# Uncharacterized protein (5572947) in Aedes aegypti [Q16TQ1]

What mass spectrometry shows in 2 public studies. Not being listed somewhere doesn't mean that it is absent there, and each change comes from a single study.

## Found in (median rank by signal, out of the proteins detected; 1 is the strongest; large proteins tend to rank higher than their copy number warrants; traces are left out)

• testis (Aedes aegypti with Wolbachia pipientis); #760 of 2400 (1 study)
• embryo (Aedes aegypti with Wolbachia pipientis); #690 of 1000 (1 study)
• midgut; #1700 of 2900 (1 study)